## PDCD (Mammalian ProgrammeD Cell Death protein) homolog (pdcd-2), Caenorhabditis elegans [Q21826]

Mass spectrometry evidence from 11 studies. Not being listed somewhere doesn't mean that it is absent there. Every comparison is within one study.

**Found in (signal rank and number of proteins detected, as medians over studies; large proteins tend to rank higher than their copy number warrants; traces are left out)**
young adult; no. 2000 of 5400 (1 study)
whole animal; no. 2000 of 5200 (2 studies, 1200 to 2800)
whole body; no. 2500 of 5100 (3 studies, 2400 to 3400)
whole organism; no. 2300 of 4100 (4 studies, 1200 to 2500)

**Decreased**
insoluble protein aggregates from Caenorhabditis elegans | day 6 vs day 0, wild type | quantified only in wt D0 (n=3)